Title: Mus musculus Glucosamine-6-phosphate deaminase 2 (Gnpda2)

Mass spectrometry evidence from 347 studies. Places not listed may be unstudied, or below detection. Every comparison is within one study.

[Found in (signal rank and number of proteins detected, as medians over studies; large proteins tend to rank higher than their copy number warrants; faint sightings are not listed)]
- full-grown oocytes; #230 of 3200 (2 studies, 120 to 340)
- germinal vesicle oocytes; #260 of 3800 (2 studies, 230 to 280)
- 2-cell embryo; #230 of 1800 (2 studies, 220 to 240)
- metaphase II oocytes; #220 of 1600 (1 study)
- 1-cell embryo; #260 of 2000 (2 studies, 230 to 300)
- MII oocytes; #360 of 3800 (4 studies, 210 to 730)
- mini-oocytes; #500 of 6000 (1 study)
- late 2-cell embryo; #530 of 5200 (2 studies, 370 to 700)
- 8-cell embryo; #350 of 1900 (4 studies, 190 to 700)
- sperm; #520 of 4200 (3 studies, 390 to 1200)
- oocytes and preimplantation embryos; #420 of 2600 (1 study)
- 4-cell embryo; #360 of 1700 (4 studies, 240 to 680)
- oocytes; #370 of 1700 (8 studies, middle half 200 to 570)
- late 1-cell embryo; #650 of 5200 (2 studies, 430 to 870)
- midbrain; #700 of 5100 (1 study)
- morula; #560 of 2400 (4 studies, 300 to 860)
- thoracic aorta; #1100 of 7900 (1 study)
- lens fiber cells; #640 of 2300 (1 study)
- nucleus pulposus; #950 of 4300 (1 study)
- large intestine; #1400 of 7300 (1 study)
- cortex; #1400 of 6700 (1 study)
- gonadal adipose tissue; #1500 of 6400 (1 study)
- neural retina; #1500 of 6200 (2 studies, 1400 to 1500)
- peripheral nerve; #1000 of 2900 (1 study)
- testis; #1500 of 5500 (8 studies, middle half 1400 to 1900)
- blastocyst; #1300 of 4200 (3 studies, 1100 to 2100)
- microglia; #1700 of 6100 (8 studies, middle half 1500 to 2500)
- cultured microglia; #1800 of 7000 (1 study)
- tendon; #1300 of 3600 (1 study)
- pericytes; #1600 of 5000 (1 study)
- cerebellum; #1700 of 5500 (9 studies, middle half 1400 to 3200)
- spinal cord stem cell cultures; #1600 of 4900 (1 study)
- subcutaneous adipose tissue; #2200 of 8700 (1 study)
- spinal cord; #1400 of 3500 (3 studies, 1200 to 1800)
- cortical thymic epithelial cells; #1300 of 2900 (1 study)
- retina; #1600 of 4600 (8 studies, middle half 1600 to 2000)
- lung fibroblasts; #2000 of 7100 (1 study)
- fibroblasts; #2200 of 7900 (1 study)
- sciatic nerve; #1800 of 5500 (6 studies, 1400 to 2100)
- dorsal root ganglion; #2200 of 7900 (3 studies, 1900 to 3400)
- calvarial osteoblasts; #1800 of 4800 (1 study)
- brain endothelial cells; #1800 of 4900 (4 studies, 1600 to 2000)
- visceral adipose tissue; #2400 of 8700 (1 study)
- astrocytes; #2200 of 6800 (2 studies, 1900 to 2400)
- forebrain; #2300 of 7600 (1 study)
- glomeruli; #2700 of 9700 (1 study)
- cortical astrocytes; #2200 of 6500 (1 study)
- nucleus accumbens; #2000 of 5400 (1 study)
- hypothalamus; #2200 of 6300 (5 studies, 1800 to 3600)
- liver sinusoidal endothelial cells; #2300 of 6500 (1 study)
- thalamus; #2700 of 8800 (1 study)
- brain; #2200 of 5900 (31 studies, middle half 1600 to 2600)
- ovary; #2400 of 6900 (2 studies, 1900 to 2900)
- adipose tissue; #2400 of 6500 (1 study)
- cerebrospinal fluid; #1500 of 2500 (2 studies, 1200 to 1700)
- corpus callosum; #2100 of 5100 (2 studies, 1700 to 2600)
- cerebral cortex; #2500 of 6700 (8 studies, middle half 2000 to 3300)
- spleen; #2600 of 7500 (9 studies, middle half 2400 to 3800)
- stomach; #2700 of 7700 (3 studies, 2000 to 3400)
- γδT17 cells; #2400 of 6100 (1 study)
- paw skin; #2600 of 6900 (2 studies, 2300 to 2900)
- round spermatids; #2400 of 6100 (2 studies, 1300 to 3500)
- lung; #2500 of 6600 (11 studies, middle half 2200 to 2800)
- aortic root; #1500 of 2400 (1 study)
- Th2 cells; #2600 of 7200 (2 studies, 2000 to 3200)
- bEnd.3 cells; #2300 of 5300 (2 studies, 1800 to 2800)
- hippocampus; #2200 of 5100 (26 studies, middle half 2000 to 3000)
- primary myoblasts; #2400 of 6000 (1 study)
- ventral tegmental area; #1800 of 3200 (1 study)
- thymus; #2900 of 7900 (2 studies, 2800 to 3000)
- striatum; #2500 of 5700 (7 studies, 710 to 3100)
- bone marrow; #2900 of 7600 (2 studies, 2700 to 3100)
- natural killer cells; #2200 of 4600 (2 studies, 2100 to 2300)
- B16 cells; #2500 of 5600 (1 study)
- olfactory bulb; #2300 of 4800 (2 studies, 1100 to 3400)
- kidney; #2600 of 5900 (17 studies, middle half 2200 to 3100)
- pancreatic islets; #2900 of 7200 (4 studies, 2400 to 4300)
- tenocytes; #2800 of 6200 (1 study)
- subcutaneous white adipose tissue; #2800 of 6100 (3 studies, 1500 to 3500)
- BV-2 cells; #3000 of 7100 (2 studies, 2600 to 3400)
- sublingual gland; #2200 of 3900 (1 study)
- submandibular gland; #2200 of 3900 (1 study)
- skin fibroblasts; #2600 of 5400 (1 study)
- epididymal white adipose tissue; #2700 of 5500 (4 studies, 1100 to 4100)
- bone marrow-derived macrophages; #2900 of 6300 (6 studies, 960 to 4200)
- GT1-7 cells; #2200 of 3700 (1 study)
- podocytes; #3200 of 7400 (1 study)
- C2C12 cells; #3100 of 7200 (1 study)
- dentate gyrus; #2600 of 4700 (1 study)
- right atrium; #2800 of 5500 (2 studies, 1900 to 3800)
- NIH-3T3 cells; #2500 of 4300 (3 studies, 1100 to 2500)
- cortical cultures; #2500 of 4200 (1 study)
- activated B cells; #3400 of 7800 (2 studies, 2700 to 4000)
- MIN6 cells; #3500 of 8300 (1 study)
- cortical neurons; #3000 of 6200 (2 studies, 2800 to 3300)
- cortico-hippocampal neurons; #2400 of 3800 (1 study)
- cardiomyocytes; #3000 of 5800 (2 studies, 2900 to 3000)
- liver endothelial cells; #2500 of 4100 (1 study)
- cytotoxic T cells; #3200 of 6800 (3 studies, 2800 to 4000)
- muscle stem cells; #3000 of 5900 (2 studies, 2600 to 3400)
- small cell lung cancer cells; #3000 of 5700 (1 study)
- brown adipose tissue; #2900 of 5300 (6 studies, 1900 to 4100)
- alveolar type 2 cells; #2400 of 3700 (1 study)
- heart; #2900 of 5200 (10 studies, middle half 2600 to 3300)
- cancer-associated fibroblasts; #3000 of 5500 (1 study)
- prefrontal cortex; #3200 of 6200 (3 studies, 2200 to 3600)
- activated CD4+ T cells; #2700 of 4400 (1 study)
- CD4+ T cells; #3300 of 6600 (6 studies, 2700 to 4800)
- jejunum; #3600 of 7600 (2 studies, 2000 to 5200)
- embryonic stem cells; #3000 of 5300 (8 studies, middle half 2800 to 3300)
- kidney glomerulus; #3900 of 8800 (1 study)
- cortical cultures (Mus musculus with Human alphaherpesvirus 1); #2700 of 4100 (1 study)
- reprogrammed hepatocytes; #2600 of 3800 (1 study)
- gonadal white adipocytes; #3700 of 7600 (1 study)
- glomerular endothelial cells; #2700 of 4000 (1 study)
- soleus muscle; #3000 of 5000 (3 studies, 2800 to 3300)
- spinal cord macrophages; #3900 of 8400 (1 study)
- kidney tubules; #3300 of 6100 (2 studies, 3200 to 3400)
- intestine; #2900 of 4500 (3 studies, 1400 to 3600)
- skeletal muscle; #2900 of 4600 (3 studies, 2300 to 4300)
- left ventricle; #3000 of 5000 (2 studies, 2400 to 3600)
- CD8+ T cells; #3600 of 6900 (8 studies, middle half 2300 to 4600)
- hippocampal neurons; #3700 of 7300 (2 studies, 2200 to 5200)
- spermatocytes; #3600 of 7000 (1 study)
- B16-F10 cells; #3800 of 7400 (1 study)
- IMG microglial cells; #3900 of 7700 (2 studies, 3700 to 4000)
- NSC-34 cells; #3700 of 6300 (1 study)
- embryonic cerebral cortex; #3400 of 5300 (1 study)
- embryonic fibroblasts; #3800 of 6700 (13 studies, middle half 2600 to 4000)
- lymph node T cells; #3900 of 7000 (1 study)
- preosteoclasts; #3500 of 5600 (1 study)
- N9 microglia; #3800 of 6300 (1 study)
- peritoneal macrophages; #3900 of 6800 (1 study)
- hematopoietic progenitor cells; #3900 of 6600 (1 study)
- liver; #4100 of 7300 (11 studies, middle half 3300 to 4500)
- lung adenocarcinoma cells; #3600 of 5500 (1 study)
- splenic red pulp macrophages; #3900 of 6400 (1 study)
- colon; #4400 of 7500 (5 studies, 730 to 4900)
- T cells; #4000 of 6100 (3 studies, 2300 to 4700)
- mIMCD3 cells; #3800 of 5400 (1 study)
- neuroblastoma tumor; #4700 of 8200 (2 studies, 2600 to 6700)
- B cells; #4200 of 6800 (2 studies, 3700 to 4800)
- spermatogonia; #4400 of 7300 (1 study)
- blood progenitor cells; #4800 of 8300 (1 study)
- AML12 cells; #4000 of 5800 (2 studies, 2800 to 5100)
- cardiac outflow tract; #4300 of 6200 (1 study)
- immortalized bone marrow-derived macrophages; #4300 of 6300 (1 study)
- MH22a cells; #4300 of 6300 (1 study)
- small intestine; #4600 of 6900 (1 study)
- pancreas; #4800 of 7400 (2 studies, 4200 to 5500)
- pluripotent stem cells; #4900 of 7000 (1 study)
- primary neurons; #6000 of 9200 (1 study)

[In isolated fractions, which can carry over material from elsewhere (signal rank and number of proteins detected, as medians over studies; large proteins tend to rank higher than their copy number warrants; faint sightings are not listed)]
- gonadal white adipocytes, culture medium; #920 of 6900 (1 study)
- bone marrow, cytoplasm; #1200 of 7300 (1 study)
- cerebral cortex, cytosol; #1400 of 8200 (1 study)
- hippocampus, cytosol; #1400 of 7800 (1 study)
- brain microvessels, microvascular fragments; #1500 of 9100 (1 study)
- striatum, synaptosomes; #2100 of 7800 (1 study)
- cerebral cortex, synaptosomes; #2100 of 8100 (1 study)

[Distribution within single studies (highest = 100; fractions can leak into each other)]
- metaphase II oocytes 100, 2-cell embryo 96, 1-cell embryo 90, germinal vesicle oocytes 90, down to blastocyst 8
- 4-cell embryo 100, 8-cell embryo 98, late 2-cell embryo 94, MII oocytes 92, down to blastocyst 31
- microglia 100, cultured microglia 83, BV-2 cells 27
- brain 100, kidney 66, liver 42
- brain 100, gonadal adipose tissue 96, subcutaneous white adipose tissue 94, large intestine 93, down to small intestine 20
- dorsal spinal cord 100, sciatic nerve 69, dorsal root ganglion 61, paw skin 38
- fractions of neural stem cells: cytosol 100, whole 50, nucleus 18

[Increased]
- trametinib plus nintedanib (3 days) vs untreated, in secreted proteins in concentrated culture supernatant of mouse 9091 pancreatic cancer cells: 2.8x (n=3)
- trametinib plus nintedanib (7 days) vs untreated, in secreted proteins in concentrated culture supernatant of mouse 9091 pancreatic cancer cells: 2.2x (n=3)
- rapamycin vs no rapamycin, both with anti-IgM + anti-CD40 + IL-4, in primary B cells from mouse lymph nodes, activated in culture: 1.8x (n=3)
- MYCi361 vs untreated, both activated, in primary B cells from mouse lymph nodes: 1.6x (n=3)
- quizartinib (24 h) vs untreated, in mouse Ba/F3 cells expressing FLT3-ITD with the insertion in the juxtamembrane domain: 1.8x (n=4)
- leukemia with heterozygous mutant IL7R vs control pro/pre-B cells, in sorted CD45-intermediate B220-intermediate IgM-negative pro- and pre-B cell precursors from bone marrow of mice: 1.7x (n=3)
- 4 weeks vs 1 week of age, in brain of C57BL/6J mice: 1.7x (n=9)
- Clpp knockout vs control, both with non-targeting siRNA, in immortalized mouse embryonic fibroblasts: quantified only in CLPP KO (n=3)
- 50 nM rapamycin (40 h) vs DMSO in control cells, in mouse EPP2 pancreatic cancer cells with doxycycline-induced Cas9: 1.6x (n=5)
- Ctu1 knockout vs control, both with 50 nM rapamycin, in mouse EPP2 pancreatic cancer cells with doxycycline-induced Cas9: 1.6x (n=5)
- Elp3 knockout vs control, both with 50 nM rapamycin, in mouse EPP2 pancreatic cancer cells with doxycycline-induced Cas9: 1.7x (n=5)
- 50 nM rapamycin (40 h) vs DMSO in Ctu1 knockout cells, in mouse EPP2 pancreatic cancer cells with doxycycline-induced Cas9: 2x (n=5)
- 50 nM rapamycin (40 h) vs DMSO in Elp3 knockout cells, in mouse EPP2 pancreatic cancer cells with doxycycline-induced Cas9: 2x (n=5)
- COX10 knockout vs wild type, in gastrocnemius muscle of adult male mice: 2.2x (n=3)
- heterozygous Chchd10 mutant knock-in vs wild type, in heart tissue of mice: 1.3x (n=4)
- hepatocyte Tsc1 knockout with RagA GTP vs wild type, in livers of adult female mice after 24 h fasting: 1.3x (n=4)
- hepatocyte-specific Atg7 knockout vs control, in cytoplasmic fraction of livers from 3-month-old C57BL/6 mice: 9.6x
- hepatocyte Atg7 knockout with p62 S351A vs control, in cytoplasmic fraction of livers from 3-month-old C57BL/6 mice: 28x
- 32 °C vs 37 °C, both in 350 mOsm/l medium, in quiescent primary lung fibroblasts from mice, grown to confluence in culture: 1.5x (n=2)
- Neisseria OMVs (50 µg/mL, 24 h) vs PBS, in mouse macrophages in culture: 1.6x (n=3)
- day 21 vs day 7 of osteogenic differentiation, in matrix vesicles isolated from extracellular matrix of MC3T3-E1 mouse osteoblast cultures: 1.4x (n=3)
- postnatal day 10 vs day 5, in oocytes isolated from mouse ovaries: 1.9x (n=6)
- postnatal day 15 vs day 10, in oocytes isolated from mouse ovaries: 2.4x (n=6)
- beta-cell Atg7 knockout vs littermate control, in islets of Langerhans from young adult mice: 1.6x (n=3)

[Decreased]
- LPS + IL-4 stimulation vs naive, in primary B cells from mouse lymph nodes, activated in culture: 2x (n=3)
- activated vs naive, in primary B cells from mouse lymph nodes: 2.3x (n=3)
- LPS and IL-4 (24 h) vs naive, in CD19+ B cells sorted from lymph nodes of adult C57BL/6 mice: 1.8x (n=3)
- anti-CD40 + IL-4 (40 h) vs naive, in B cells purified from lymph nodes of adult C57BL/6 mice: 2.5x (n=3)
- anti-IgM (40 h) vs naive, in B cells purified from lymph nodes of adult C57BL/6 mice: 1.7x (n=3)
- anti-IgM + anti-CD40 (40 h) vs naive, in B cells purified from lymph nodes of adult C57BL/6 mice: 2.2x (n=3)
- anti-IgM + anti-CD40 + IL-4 (40 h) vs naive, in B cells purified from lymph nodes of adult C57BL/6 mice: 2.4x (n=3)
- anti-IgM + IL-4 (40 h) vs naive, in B cells purified from lymph nodes of adult C57BL/6 mice: 2.6x (n=3)
- blastocyst vs full-grown oocyte, in blastocysts from C57BL/6J female x PWK/PhJ male mice, cultured in vitro from 8-cell embryos vs full-grown oocytes of C57BL/6J female mice: 7.3x (n=2)
- CD3/CD28 activation for 48 h vs non-stimulated, empty vector, in primary CD4+ T cells from mice transduced with an empty vector: 1.5x (n=4)
- CD3/CD28 stimulation for 48 h vs not stimulated, Foxk1 knockout, in CD8+ T cells from wild-type mice: 2x (n=4)
- insulin glargine vs vehicle, in Atm knockout, in cerebellum of adult mice: 1.8x (n=3)
- day 3 vs day 0 of reprogramming, wild-type, in mouse embryonic fibroblasts and early iPSC colonies during reprogramming with Yamanaka factors: 2.1x (n=3)
- day 3 vs day 0 of reprogramming, CYLD-deficient, in mouse embryonic fibroblasts and early iPSC colonies during reprogramming with Yamanaka factors: 2.1x (n=3)
- Lonp1 siRNA knockdown vs non-targeting siRNA, both in Clpp knockout cells, in immortalized mouse embryonic fibroblasts: quantified only in CLPP KO (n=3)
- 48 h of epiblast-like cell induction vs untreated, in mouse embryonic stem cells (E14TG2a) differentiated towards epiblast-like cells: 1.6x (n=4)
- epiblast-like cells (48 h differentiation) vs naive embryonic stem cells, both wild type, in epiblast-like cells differentiated for 48 h from mouse J1 embryonic stem cells vs naive mouse J1 embryonic stem cells cultured in 2i/LIF: 1.7x (n=3)
- osmotic stress (sucrose 450 mosm/L, 24 h) vs control medium, both mock transfected, in mouse embryonic fibroblast (MEF) cells: quantified only in mock control (n=5)
- osmotic stress (sucrose 450 mosm/L, 24 h) vs control medium, both Bpgm knockdown, in mouse embryonic fibroblast (MEF) cells: quantified only in siBPGM control (n=5)
- 4F mini-oocytes (day 21) vs in vivo fully grown oocytes, in oocyte-like cells (mini-oocytes) induced in culture from mouse embryonic stem cells vs fully grown oocytes collected from ovaries of mice: 5.5x (n=3)
- 8F mini-oocytes (day 21) vs in vivo fully grown oocytes, in oocyte-like cells (mini-oocytes) induced in culture from mouse embryonic stem cells vs fully grown oocytes collected from ovaries of mice: 4.7x (n=3)
- cycloheximide vs control, in mouse NIH/3T3 fibroblasts: quantified only in Control (n=4)
- Mov10l1 conditional knockout vs littermate control, in testes of adult mice: 1.6x (n=5)

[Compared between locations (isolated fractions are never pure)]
- dorsal spinal cord vs dorsal root ganglia, in Mus musculus: 1.6x higher (n=6)
- kidney vs brain, in Mus musculus: 2x lower (n=2)
- kidney vs brain, in Mus musculus: 1.5x lower (n=2)
- liver vs brain, in Mus musculus: 4.6x lower (n=2)
- liver vs brain, in Mus musculus: 2.4x lower (n=2)
- nucleus vs cytosol, in mouse neural stem cells: 5.3x lower (n=4)
- tendon vs muscle-tendon junction, in soleus muscle of mice, dissected into parts: 25x higher (n=4)